ATHA2-1 (F17A17.37 protein) in Arabidopsis thaliana

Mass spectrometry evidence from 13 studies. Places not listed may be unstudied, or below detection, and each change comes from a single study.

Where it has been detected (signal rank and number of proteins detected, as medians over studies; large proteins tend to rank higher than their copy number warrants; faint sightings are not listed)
• leaf  rank 570 of 1700 (5 studies, 420 to 970)
• leaf trichomes  rank 480 of 940 (1 study)
• seed  rank 1600 of 4600 (2 studies, 590 to 2600)

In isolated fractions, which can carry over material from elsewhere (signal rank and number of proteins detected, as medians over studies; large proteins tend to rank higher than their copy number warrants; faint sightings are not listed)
• seed, polysomes  rank 400 of 6400 (1 study)
• cotyledon, soluble fraction  rank 380 of 1800 (1 study)
• seed, monosomes  rank 790 of 5900 (1 study)
• cell suspension culture, soluble fraction  rank 1100 of 6000 (1 study)

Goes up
• seeds of Arabidopsis thaliana Col-0; 26 h vs 6 h after imbibition: 7.6x (n=3)
• seeds of Arabidopsis thaliana accession Col-0; imbibed (48 h) vs after-ripened seeds, monosomal fraction: 4.5x (n=3)
• seeds of Arabidopsis thaliana accession Col-0; imbibed (48 h) vs freshly harvested seeds, polysomal fraction: 38x (n=3)
• seeds of Arabidopsis thaliana accession Cvi-0; imbibed (48 h) vs after-ripened seeds, monosomal fraction: 2.1x (n=3)
• 6-day-old Arabidopsis thaliana Col-0 seedlings; lincomycin vs untreated, in Col-0: 1.6x (n=3)

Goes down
• seeds of Arabidopsis thaliana Col-0; 48 h vs 26 h after imbibition: 2.1x (n=3)
• seeds of Arabidopsis thaliana accession Cvi-0 vs seeds of Arabidopsis thaliana accession Col-0; Cvi-0 vs Col-0, imbibed seeds, polysomal fraction: 4.2x (n=3)
• rof1 rof2 double mutant Arabidopsis thaliana seedlings; heat acclimation (37 °C, 4.5 h) vs control 22 °C, rof1 rof2 double mutant: 4.2x (n=3)
• whole Arabidopsis thaliana plants; var1-1 mutant vs wild type, under cold stress at 12 °C: 2.7x (n=3)